# Centriolar and ciliogenesis-associated protein HYLS1 (Hyls1), Mus musculus

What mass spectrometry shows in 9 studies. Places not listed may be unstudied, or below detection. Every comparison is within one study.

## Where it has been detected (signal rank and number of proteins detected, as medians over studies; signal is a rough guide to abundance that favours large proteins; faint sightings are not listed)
E0771 cells: #3700 of 6000 (1 study)
round spermatids: #4200 of 7000 (1 study)
ML-1 cells: #4800 of 7100 (1 study)
testis: #5800 of 8400 (1 study)

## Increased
CD3/CD28 stimulation for 48 h vs not stimulated, Foxk1 knockout, in CD8+ T cells from wild-type mice: 1.6× (n=4)
zygotene vs leptotene spermatocytes, in sorted male germ cells from mouse testis: 4.9× (n=3)
early pachytene vs zygotene spermatocytes, in sorted male germ cells from mouse testis: 2.3× (n=3)

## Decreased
LPS and IL-4 (24 h) vs naive, in CD19+ B cells sorted from lymph nodes of adult C57BL/6 mice: quantified only in naive (n=3)
late 1-cell embryo vs MII oocyte, in mouse oocytes and preimplantation embryos: quantified only in MII oocyte (n=3)
round spermatids vs late diplotene spermatocytes, in sorted male germ cells from mouse testis: 3.1× (n=3)

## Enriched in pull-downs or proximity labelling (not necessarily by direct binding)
PSD95 intrabody-TurboID vs control TurboID, wild-type mice, 1 month, in biotinylated proteins captured from hippocampal CA1 pyramidal neurons of mice: 4.4× (n=4)
PSD95 intrabody-TurboID vs control TurboID, AppNL-G-F mice, 1 month, in biotinylated proteins captured from hippocampal CA1 pyramidal neurons of mice: quantified only in APP 1m PSD95 (n=4)
PSD95 intrabody-TurboID vs control TurboID, wild-type mice, 6 months, in biotinylated proteins captured from hippocampal CA1 pyramidal neurons of mice: 3.9× (n=4)
PSD95 intrabody-TurboID vs control TurboID, AppNL-G-F mice, 6 months, in biotinylated proteins captured from hippocampal CA1 pyramidal neurons of mice: 6.7× (n=4); this study has 2 more such comparisons

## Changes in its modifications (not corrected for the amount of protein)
S305 phosphorylation (Q9CXX0): 4OHT induction of cRAF-ErT2 (2 h) vs non-induced, both with DMSO, in Erk1-knockout, Erk2-null mouse embryonic stem cells expressing analogue-sensitive Erk2 Q103A and inducible cRAF-ErT2: 3.1× higher (n=3)
S305 phosphorylation (Q9CXX0): 1-NM-PP1 vs DMSO pretreatment, both with 4OHT induction, in Erk1-knockout, Erk2-null mouse embryonic stem cells expressing analogue-sensitive Erk2 Q103A and inducible cRAF-ErT2: 2.9× lower (n=3)
S307 phosphorylation (Q9CXX0): 4OHT induction of cRAF-ErT2 (2 h) vs non-induced, both with DMSO, in Erk1-knockout, Erk2-null mouse embryonic stem cells expressing analogue-sensitive Erk2 Q103A and inducible cRAF-ErT2: 2.4× higher (n=3)
S307 phosphorylation (Q9CXX0): 1-NM-PP1 vs DMSO pretreatment, both with 4OHT induction, in Erk1-knockout, Erk2-null mouse embryonic stem cells expressing analogue-sensitive Erk2 Q103A and inducible cRAF-ErT2: 2.2× lower (n=3)